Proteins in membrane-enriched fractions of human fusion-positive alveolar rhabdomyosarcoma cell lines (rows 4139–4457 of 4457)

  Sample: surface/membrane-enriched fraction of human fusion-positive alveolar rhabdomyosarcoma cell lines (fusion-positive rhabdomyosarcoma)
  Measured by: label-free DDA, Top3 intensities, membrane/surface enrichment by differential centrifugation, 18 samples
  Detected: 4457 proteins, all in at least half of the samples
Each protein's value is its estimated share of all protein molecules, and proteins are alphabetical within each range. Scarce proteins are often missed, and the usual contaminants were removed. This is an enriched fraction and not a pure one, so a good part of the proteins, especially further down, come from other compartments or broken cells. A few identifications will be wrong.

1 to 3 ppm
  ABHD17A: usual location: cell membrane and endosome membrane
  ACAD8: usual location: mitochondrion
  ACBD6: usual location: cytoplasm and nucleus
  ADCY3: usual location: cell membrane and cytoplasm
  AGO1: usual location: cytoplasm and p-body
  ALG10B/ALG10: usual location: endoplasmic reticulum
  ANAPC4: usual location: nucleus
  ANKMY2: usual location: cell projection and cilium
  APH1A: usual location: endoplasmic reticulum and Golgi
  ARHGEF17
  ARL5B
  ARMCX5
  ASH2L: usual location: nucleus
  ATAT1: usual location: cytoplasm and membrane
  ATG13: usual location: cytoplasm and cytosol
  ATP10B: usual location: late endosome membrane and lysosome
  ATPSCKMT: usual location: mitochondrion
  AVEN: usual location: endomembrane system
  BCL2L2: usual location: mitochondrion
  BLOC1S5
  BORCS8: usual location: lysosome
  BTBD2: usual location: cytoplasm
  C1orf198: usual location: cytoplasm
  CAPN7: usual location: nucleus
  CASC3: usual location: cytoplasm and perinuclear region
  CC2D1B: usual location: nucleus
  CCDC106: usual location: nucleus
  CCDC9
  CCNH: usual location: nucleus
  CD58: usual location: cell membrane
  CDC45: usual location: nucleus and chromosome
  CDIP1: usual location: late endosome membrane and lysosome
  CDV3: usual location: cytoplasm
  CENPE: usual location: chromosome and centromere
  CFAP410: usual location: mitochondrion and cytoplasm
  CFDP1: usual location: chromosome and centromere
  CGGBP1: usual location: nucleus
  CHCHD6: usual location: mitochondrion
  CHMP2B: usual location: cytoplasm and cytosol
  CNNM2: usual location: cell membrane
  COA1: usual location: mitochondrion
  COL4A2: usual location: secreted and extracellular space
  COMMD2: usual location: cytoplasm
  COQ6: usual location: mitochondrion and Golgi
  COQ9: usual location: mitochondrion
  CUSTOS: usual location: nucleus
  CUTA
  CYCS: usual location: mitochondrion
  CYFIP2: usual location: cytoplasm and nucleus
  DDAH2: usual location: cytoplasm and mitochondrion
  DIS3L2: usual location: cytoplasm and p-body
  DMAC2: usual location: mitochondrion
  DNAJC30: usual location: mitochondrion
  DOCK9: usual location: endomembrane system
  DPCD
  DSP: usual location: cell junction and desmosome
  DTNA: usual location: cytoplasm and synapse
  ECHS1: usual location: mitochondrion
  EED: usual location: nucleus and chromosome
  EFNB2: usual location: cell membrane and cell junction
  ELOVL2: usual location: endoplasmic reticulum
  ELP6: usual location: cytoplasm and nucleus
  ENDOG: usual location: mitochondrion
  ENTPD4: usual location: cytoplasmic vesicle and autophagosome membrane
  EP400: usual location: nucleus
  EPB41L5: usual location: cytoplasm and cell junction
  ERBB3: usual location: cell membrane and secreted
  ERCC6L: usual location: chromosome and centromere
  ESS2: usual location: nucleus
  ETFB: usual location: mitochondrion
  FAM111B
  FAM53C
  FBXL12
  FBXO10: usual location: cytoplasm
  FH: usual location: mitochondrion and cytoplasm
  FKBP1A: usual location: cytoplasm and cytosol
  FZD1: usual location: cell membrane
  GATD1: usual location: secreted and early endosome
  GCA: usual location: cytoplasm and cytoplasmic granule membrane
  GPANK1
  GPATCH1
  GPRIN1: usual location: cell membrane and cell projection
  GRK2: usual location: cytoplasm and cell membrane
  GRN: usual location: secreted and lysosome
  GRPEL1: usual location: mitochondrion
  GTPBP2
  GZF1: usual location: cytoplasm and nucleus
  HACL1: usual location: peroxisome
  HAUS8: usual location: cytoplasm and cytoskeleton
  HELZ: usual location: nucleus
  HIBADH: usual location: mitochondrion
  HYCC1: usual location: cytoplasm and cytosol
  INPP5F: usual location: membrane and clathrin-coated pit
  ISG20L2: usual location: nucleus and nucleolus
  ITPA: usual location: cytoplasm
  KCTD5: usual location: cytoplasm and cytosol
  KDELR2: usual location: endoplasmic reticulum and Golgi
  KMT2A: usual location: nucleus
  LAMB2: usual location: secreted and extracellular space
  LASP1: usual location: cytoplasm and cell cortex
  LOXL2: usual location: secreted and extracellular space
  LRCH1: usual location: cytoplasm
  LRSAM1: usual location: cytoplasm
  LSM6: usual location: cytoplasm and nucleus
  MBOAT2: usual location: endoplasmic reticulum
  MCRIP1: usual location: nucleus and cytoplasm
  MEAF6: usual location: nucleus and nucleolus
  MED21: usual location: nucleus
  MED22: usual location: nucleus
  MED28: usual location: nucleus and cytoplasm
  MEF2D: usual location: nucleus
  MEPCE: usual location: nucleus
  MICU2: usual location: mitochondrion
  MIS12: usual location: chromosome and centromere
  MMS22L: usual location: nucleus and chromosome
  MORF4L2: usual location: nucleus
  MOSPD1: usual location: endoplasmic reticulum and Golgi
  MRPL1: usual location: mitochondrion
  MRPL10: usual location: mitochondrion
  MRPL24: usual location: mitochondrion
  MTERF4: usual location: mitochondrion
  MTX3: usual location: mitochondrion
  MYH8: usual location: cytoplasm and myofibril
  MYLK: usual location: cytoplasm and cell projection
  MYMX: usual location: cell membrane
  NAA25: usual location: cytoplasm
  NDRG1: usual location: cytoplasm and cytosol
  NECAP1: usual location: cytoplasmic vesicle and clathrin-coated vesicle membrane
  NENF: usual location: secreted and extracellular space
  NF1: usual location: nucleus and nucleolus
  NKIRAS1: usual location: cytoplasm
  NME7: usual location: cytoplasm and cytoskeleton
  NMNAT1: usual location: nucleus
  NNMT: usual location: cytoplasm
  NSMCE2: usual location: nucleus and chromosome
  NUBPL: usual location: mitochondrion
  NUDT16: usual location: nucleus and nucleoplasm
  NXN: usual location: cytoplasm and cytosol
  PAM: usual location: cytoplasmic vesicle and secretory vesicle membrane
  PDCD2L
  PDCL3: usual location: cytoplasm and perinuclear region
  PDLIM3: usual location: cytoplasm and myofibril
  PEX26: usual location: peroxisome
  PFDN4: usual location: nucleus and cytoplasm
  PGLS: usual location: cytoplasm
  PGS1: usual location: mitochondrion
  PHRF1
  PIEZO1: usual location: endoplasmic reticulum and cell membrane
  PMF1: usual location: nucleus and chromosome
  PMS1: usual location: nucleus
  PNMA2: usual location: nucleus and nucleolus
  POGLUT3: usual location: endoplasmic reticulum
  POLE4: usual location: nucleus
  POLR1G: usual location: nucleus and nucleolus
  POLR2I: usual location: nucleus and nucleolus
  POLR3F: usual location: nucleus
  POMT1: usual location: endoplasmic reticulum
  PPIL3
  PPP1R11
  PPP1R7: usual location: nucleus
  PPP1R9B: usual location: cytoplasm and cytoskeleton
  PPP3CB: usual location: cytoplasm
  PRKRIP1: usual location: nucleus and nucleolus
  PROX1: usual location: nucleus
  PRUNE2: usual location: cytoplasm
  PSENEN: usual location: endoplasmic reticulum and Golgi
  PTPRK: usual location: cell junction and adherens junction
  PXMP4: usual location: peroxisome
  RAC3: usual location: cytoplasm and endomembrane system
  RAD51: usual location: nucleus and cytoplasm
  RALGPS2: usual location: cytoplasm and cell membrane
  RAPGEF6: usual location: cytoplasm and cell membrane
  RASSF7: usual location: cytoplasm and cytoskeleton
  RBBP6: usual location: nucleus and nucleolus
  RBM12: usual location: nucleus
  RGS17: usual location: membrane and synapse
  RHBDD3: usual location: membrane
  RHOQ: usual location: cytoplasm and cell membrane
  RMI2: usual location: nucleus
  RNF214
  RNF34: usual location: cell membrane and endomembrane system
  RPUSD3: usual location: mitochondrion
  RSBN1: usual location: nucleus
  RSRC1: usual location: nucleus and cytoplasm
  SAAL1: usual location: nucleus
  SAMHD1: usual location: nucleus and chromosome
  SAP130: usual location: nucleus
  SCAF1: usual location: nucleus
  SEPTIN8: usual location: cytoplasm and cytoskeleton
  SHPRH
  SLC35A1: usual location: Golgi
  SLC35E3: usual location: membrane
  SLC6A6: usual location: cell membrane
  SLX9: usual location: nucleus and nucleolus
  SMAD1: usual location: cytoplasm and nucleus
  SMAP1: usual location: cell membrane
  SMARCA1: usual location: nucleus and chromosome
  SMG6: usual location: nucleus and nucleolus
  SMUG1: usual location: nucleus
  SOD1: usual location: cytoplasm and nucleus
  SREBF2: usual location: endoplasmic reticulum and Golgi
  SRFBP1: usual location: cytoplasm and perinuclear region
  STAG1: usual location: nucleus and chromosome
  STAMBP: usual location: nucleus and membrane
  SUMO2: usual location: nucleus and pml body
  TADA1: usual location: nucleus
  TAF1C: usual location: nucleus and nucleolus
  TANGO6: usual location: membrane
  TEAD2/TEAD1/TEAD4/…: usual location: nucleus
  TEDC1: usual location: cell projection and cilium
  TENT2: usual location: cytoplasm and nucleus
  TIMM10B: usual location: mitochondrion
  TIMM8A: usual location: mitochondrion
  TMCC1: usual location: endoplasmic reticulum
  TMED8
  TMEM35B: usual location: membrane
  TNFRSF21: usual location: cell membrane
  TNIK: usual location: nucleus and cytoplasm
  TNRC6A: usual location: cytoplasm and p-body
  TNRC6B: usual location: cytoplasm and p-body
  TOMM7: usual location: mitochondrion
  TOP3A: usual location: mitochondrion
  TOR3A: usual location: cytoplasm and endoplasmic reticulum
  TPST2: usual location: Golgi
  TRAPPC1: usual location: Golgi and endoplasmic reticulum
  TRAPPC13
  TRAPPC4: usual location: postsynaptic cell membrane and Golgi
  TREX1: usual location: nucleus and cytoplasm
  TRNAU1AP: usual location: nucleus and cytoplasm
  TRUB2: usual location: mitochondrion
  TSEN15: usual location: nucleus and nucleolus
  TTK
  TWF1: usual location: cytoplasm and cytoskeleton
  UBE2L3/UBE2L5: usual location: nucleus and cytoplasm
  UBE2V1: usual location: nucleus
  UGT8: usual location: membrane and endoplasmic reticulum
  UNG: usual location: mitochondrion and nucleus
  UQCC2: usual location: mitochondrion
  VIPAS39: usual location: cytoplasm and cytoplasmic vesicle
  VPS13C: usual location: mitochondrion and lipid droplet
  VPS26C: usual location: endosome
  VPS37A: usual location: late endosome membrane and nucleus
  VPS8: usual location: early endosome
  WDR62: usual location: nucleus and cytoplasm
  WIPI2: usual location: preautophagosomal structure membrane
  WLS: usual location: Golgi and cytoplasmic vesicle membrane
  WRAP73: usual location: cytoplasm and cytoskeleton
  XRCC3: usual location: nucleus and cytoplasm
  ZFC3H1: usual location: nucleus
  ZNF316: usual location: nucleus
  ZNF574: usual location: nucleus
  ZNF598: usual location: cytoplasm and cytosol
  ZNF687: usual location: cytoplasm and nucleus
  ZNF787: usual location: nucleus
  ZNHIT3: usual location: cytoplasm and nucleus

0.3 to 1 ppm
  AFF4: usual location: nucleus and chromosome
  AKR1A1: usual location: cytoplasm and cytosol
  ANAPC10
  ANKS6: usual location: cell projection and cilium
  AP5Z1: usual location: cytoplasm and nucleus
  ASAP3: usual location: cytoplasm
  BLTP3B: usual location: cytoplasm and cytosol
  BMI1: usual location: nucleus and cytoplasm
  C19orf25
  CCDC90B: usual location: mitochondrion
  CCP110: usual location: cytoplasm and cytoskeleton
  CEP41: usual location: cytoplasm and cytoskeleton
  CIAPIN1: usual location: cytoplasm and nucleus
  COMMD7: usual location: cytoplasmic vesicle
  COQ5: usual location: mitochondrion
  CORO1A: usual location: cytoplasm and cytoskeleton
  CPOX: usual location: mitochondrion
  DHDDS: usual location: endoplasmic reticulum
  DHRS4: usual location: peroxisome and nucleus
  DOCK5: usual location: cytoplasm and cell membrane
  DST: usual location: cytoplasm and cytoskeleton
  DTYMK
  EIPR1: usual location: Golgi
  FAAP20: usual location: nucleus and chromosome
  FAM168A
  FANCA: usual location: nucleus and cytoplasm
  FBXL18
  FLCN: usual location: lysosome and cytoplasm
  GABARAPL2: usual location: cytoplasmic vesicle and autophagosome
  GXYLT2: usual location: membrane
  IFT74: usual location: cell projection and cilium
  IGBP1: usual location: cytoplasm
  KGD4: usual location: mitochondrion
  LMO7
  LRCH3: usual location: cytoplasm
  MAP2K3
  MAP2K5
  MED15: usual location: cytoplasm and nucleus
  MICOS13: usual location: mitochondrion
  MOSPD3: usual location: membrane
  MSRB3: usual location: endoplasmic reticulum and mitochondrion
  NDUFS4: usual location: mitochondrion
  OTUD4: usual location: cytoplasm and nucleus
  PCNP: usual location: nucleus
  PFN2: usual location: cytoplasm and cytoskeleton
  PKP1: usual location: cell junction and desmosome
  PLEKHF2: usual location: early endosome membrane and endoplasmic reticulum
  PRPSAP1
  RNF187: usual location: cytoplasm and nucleus
  RTF2: usual location: chromosome
  SEC11C: usual location: endoplasmic reticulum
  SINHCAF: usual location: nucleus
  SMG1: usual location: nucleus and cytoplasm
  SNAP47: usual location: endomembrane system and cytoplasm
  SNRNP35: usual location: nucleus
  SNX24: usual location: cytoplasmic vesicle membrane
  SUPT7L: usual location: nucleus
  TBCB: usual location: cytoplasm and cytoskeleton
  TENT4B: usual location: nucleus and nucleolus
  TTLL5: usual location: cell projection and cilium
  WIPF2: usual location: cytoplasm and cytoskeleton
  ZKSCAN8: usual location: nucleus

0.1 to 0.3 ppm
  PSMG2: usual location: nucleus
  TMEM160: usual location: mitochondrion